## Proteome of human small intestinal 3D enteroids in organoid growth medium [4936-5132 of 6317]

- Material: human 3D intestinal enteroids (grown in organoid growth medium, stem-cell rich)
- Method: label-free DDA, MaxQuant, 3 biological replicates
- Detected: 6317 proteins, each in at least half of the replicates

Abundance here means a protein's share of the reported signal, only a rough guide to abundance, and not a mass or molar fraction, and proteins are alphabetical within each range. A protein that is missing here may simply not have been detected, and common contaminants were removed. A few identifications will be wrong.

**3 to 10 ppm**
ATP-binding cassette sub-family D member 1 (ABCD1); 1-acylglycerol-3-phosphate O-acyltransferase ABHD5 (ABHD5); Activator of basal transcription 1 (ABT1); Peroxisomal acyl-coenzyme A oxidase 2 (ACOX2); Adenylate cyclase type 6 (ADCY6); Dol-P-Glc:Glc(2)Man(9)GlcNAc(2)-PP-Dol alpha-1,2-glucosyltransferase (ALG10B/ALG10); ALS2 C-terminal-like protein (ALS2CL); AP-3 complex subunit mu-2 (AP3M2); Rho GTPase-activating protein 32 (ARHGAP32); Rho guanine nucleotide exchange factor 11 (ARHGEF11); Rho guanine nucleotide exchange factor 18 (ARHGEF18); E3 ubiquitin-protein ligase ARIH2 (ARIH2); Beta-1,4-galactosyltransferase 5 (B4GALT5); Bcl2-associated agonist of cell death (BAD); BAR/IMD domain-containing adapter protein 2-like 2 (BAIAP2L2); Bcl-2-like protein 15 (BCL2L15); Integrator complex assembly factor BRAT1 (BRAT1); Seipin (BSCL2); Butyrophilin subfamily 2 member A1 (BTN2A1); C2 domain-containing protein 5 (C2CD5); Complement C3 (C3); Uncharacterized protein C6orf47 (C6orf47); Calpain-7 (CAPN7); Caspase-10 (CASP10); E3 ubiquitin-protein ligase CBL-C (CBLC); Coiled-coil domain-containing protein 127 (CCDC127); Cell division cycle protein 27 homolog (CDC27); Cyclin-dependent kinase 4 (CDK4).
Threonylcarbamoyladenosine tRNA methylthiotransferase (CDKAL1); Major centromere autoantigen B (CENPB); Cofilin-2 (CFL2); Protein capicua homolog (CIC); Clarin-3 (CLRN3); C-Maf-inducing protein (CMIP); COMM domain-containing protein 10 (COMMD10); Ceramide-1-phosphate transfer protein (CPTP); Protein CUSTOS (CUSTOS); Sterol 26-hydroxylase, mitochondrial (CYP27A1); Diacylglycerol lipase-beta (DAGLB); Lariat debranching enzyme (DBR1); DDB1- and CUL4-associated factor 6 (DCAF6); Triacylglycerol hydrolase DDHD2 (DDHD2); Probable ATP-dependent RNA helicase DDX28 (DDX28); Probable ATP-dependent RNA helicase DDX49 (DDX49); Derlin-2 (DERL2); Dihydrofolate reductase (DHFR); ATP-dependent RNA helicase DHX8 (DHX8); Deoxyribonuclease-2-alpha (DNASE2); 2-(3-amino-3-carboxypropyl)histidine synthase subunit 2 (DPH2); Dystrobrevin beta (DTNB); Elongator complex protein 6 (ELP6); Band 4.1-like protein 4B (EPB41L4B); EPM2A-interacting protein 1 (EPM2AIP1); DNA excision repair protein ERCC-5 (ERCC5); Serine protease FAM111A (FAM111A); Protein FAM3D (FAM3D).
F-box/LRR-repeat protein 15 (FBXL15); FUN14 domain-containing protein 1 (FUNDC1); Cytosolic beta-glucosidase (GBA3); GRIP and coiled-coil domain-containing protein 1 (GCC1); Guided entry of tail-anchored proteins factor 1 (GET1); ADP-ribosylation factor-binding protein GGA3 (GGA3); Glycerol kinase (GK/GK3); Glycolipid transfer protein (GLTP); Glucosamine-6-phosphate deaminase 2 (GNPDA2); Golgin subfamily A member 1 (GOLGA1); GPALPP motifs-containing protein 1 (GPALPP1); Glycerol-3-phosphate acyltransferase 3 (GPAT3); Probable glutathione peroxidase 8 (GPX8); 5-taurinomethyluridine-[tRNA] synthase subunit GTPB3, mitochondrial (GTPBP3); Histone deacetylase 3 (HDAC3); E3 ubiquitin-protein ligase HERC2 (HERC2); Biotin--protein ligase (HLCS); Histone PARylation factor 1 (HPF1); Integrator complex subunit 11 (INTS11); Integrator complex subunit 6 (INTS6); Histone acetyltransferase KAT7 (KAT7); Lysine-specific demethylase 3A (KDM3A); Krueppel-like factor 5 (KLF5); RNA polymerase-associated protein LEO1 (LEO1); Epididymis-specific alpha-mannosidase (MAN2B2); Nucleotidyltransferase MB21D2 (MB21D2); Mini-chromosome maintenance complex-binding protein (MCMBP); Mediator of RNA polymerase II transcription subunit 4 (MED4).
Alpha-1,3-mannosyl-glycoprotein 2-beta-N-acetylglucosaminyltransferase (MGAT1); [F-actin]-monooxygenase MICAL3 (MICAL3); MRG/MORF4L-binding protein (MRGBP); Methionyl-tRNA formyltransferase, mitochondrial (MTFMT); Microtubule-associated tumor suppressor 1 (MTUS1); Mucin-2 (MUC2); Mitotic-spindle organizing protein 1 (MZT1); N-alpha-acetyltransferase 16, NatA auxiliary subunit (NAA16); Probable N-acetyltransferase 14 (NAT14); Neurochondrin (NCDN); Nectin-4 (NECTIN4); Serine/threonine-protein kinase Nek6 (NEK6); Nucleolus and neural progenitor protein (NEPRO); NFATC2-interacting protein (NFATC2IP); Notchless protein homolog 1 (NLE1); Nucleolar MIF4G domain-containing protein 1 (NOM1); NPC1-like intracellular cholesterol transporter 1 (NPC1L1); Nucleoside diphosphate-linked moiety X motif 6 (NUDT6); Ubiquitin thioesterase otulin (OTULIN); Protein-arginine deiminase type-2 (PADI2); p21-activated protein kinase-interacting protein 1 (PAK1IP1); Poly(ADP-ribose) glycohydrolase (PARG); Phenazine biosynthesis-like domain-containing protein (PBLD); Programmed cell death protein 2-like (PDCD2L); Phosducin-like protein 3 (PDCL3); Glucose 1,6-bisphosphate synthase (PGM2L1); Phosphatase and actin regulator 2 (PHACTR2); Pleckstrin homology-like domain family B member 1 (PHLDB1).
Phosphatidylinositol N-acetylglucosaminyltransferase subunit Q (PIGQ); Phosphatidylserine decarboxylase proenzyme, mitochondrial (PISD); Pleckstrin homology domain-containing family F member 2 (PLEKHF2); DNA polymerase alpha subunit B (POLA2); DNA polymerase delta subunit 3 (POLD3); DNA-directed RNA polymerase I subunit RPA43 (POLR1F); DNA-directed RNA polymerase II subunit RPB11-b2 (POLR2J3/POLR2J2/POLR2J); DNA-directed RNA polymerase III subunit RPC4 (POLR3D); Ribonuclease P/MRP protein subunit POP5 (POP5); Protein phosphatase 1 regulatory subunit 3D (PPP1R3D); Proline-serine-threonine phosphatase-interacting protein 2 (PSTPIP2); Tyrosine-protein phosphatase non-receptor type 2 (PTPN2); Receptor-type tyrosine-protein phosphatase alpha (PTPRA); Peroxisomal membrane protein 2 (PXMP2); Ras-related protein Rab-6B (RAB6B); Rab GTPase-activating protein 1-like (RABGAP1L); Ribonucleoprotein PTB-binding 2 (RAVER2); Retinoblastoma-binding protein 5 (RBBP5); Radixin (RDX); Receptor-interacting serine/threonine-protein kinase 3 (RIPK3); RING finger protein 214 (RNF214); Ribonuclease P protein subunit p21 (RPP21); RRP15-like protein (RRP15); Sterile alpha motif domain-containing protein 1 (SAMD1); Protein-associating with the carboxyl-terminal domain of ezrin (SCYL3); Syndecan-4 (SDC4); Serine incorporator 1 (SERINC1); Splicing factor, suppressor of white-apricot homolog (SFSWAP).
Serine/threonine-protein kinase Sgk2 (SGK2); Solute carrier family 15 member 4 (SLC15A4); GDP-fucose transporter 1 (SLC35C1); Stromal membrane-associated protein 2 (SMAP2); SWI/SNF-related matrix-associated actin-dependent regulator of chromatin subfamily A member 2 (SMARCA2); Nonsense-mediated mRNA decay factor SMG9 (SMG9); Gamma-synuclein (SNCG); Spartin (SPART); 28S rRNA (uridine-N(3))-methyltransferase (SPOUT1); Protein sprouty homolog 2 (SPRY2); Serine palmitoyltransferase 3 (SPTLC3); Signal transducing adapter molecule 2 (STAM2); Formylglycine-generating enzyme (SUMF1); Surfeit locus protein 6 (SURF6); Pre-mRNA-splicing factor SYF2 (SYF2); Transcription initiation factor TFIID subunit 4 (TAF4); Tudor and KH domain-containing protein (TDRKH); Thrombospondin-1 (THBS1); Thrombospondin-2 (THBS2); Mitochondrial import inner membrane translocase subunit Tim10 (TIMM10); Thymidine kinase 2, mitochondrial (TK2); TLC domain-containing protein 4 (TLCD4); Transmembrane protein 120A (TMEM120A); Transmembrane protein 222 (TMEM222); Transmembrane protein 59 (TMEM59); Tumor necrosis factor ligand superfamily member 9 (TNFSF9); TNF receptor-associated factor 2 (TRAF2); E3 ubiquitin-protein ligase TRAF7 (TRAF7).
Trafficking protein particle complex subunit 2B (TRAPPC2B/TRAPPC2); E3 ubiquitin-protein ligase TRIM22 (TRIM22); E3 ubiquitin-protein ligase TRIM65 (TRIM65); TSC22 domain family protein 1 (TSC22D1); Pre-rRNA-processing protein TSR2 homolog (TSR2); Tetratricopeptide repeat protein 27 (TTC27); TELO2-interacting protein 1 homolog (TTI1); Ubiquitin-associated domain-containing protein 1 (UBAC1); Putative E3 ubiquitin-protein ligase UBR7 (UBR7); Vesicle transport protein USE1 (USE1); Ubiquitin carboxyl-terminal hydrolase 34 (USP34); Probable U3 small nucleolar RNA-associated protein 11 (UTP11); Protein UXT (UXT); Versican core protein (VCAN); Vam6/Vps39-like protein (VPS39); WD repeat-containing protein 46 (WDR46); WD repeat-containing protein 54 (WDR54); WD repeat-containing protein 55 (WDR55); WD repeat-containing protein 62 (WDR62); Protein Wiz (WIZ); Palmitoyltransferase ZDHHC3 (ZDHHC3); Protein zer-1 homolog (ZER1); mRNA decay activator protein ZFP36L2 (ZFP36L2); Abscission/NoCut checkpoint regulator (ZFYVE19); Zinc finger matrin-type protein 2 (ZMAT2); Zinc finger MYM-type protein 3 (ZMYM3); Zinc finger MYM-type protein 4 (ZMYM4); Zinc finger protein 48 (ZNF48).
Zinc finger protein 687 (ZNF687).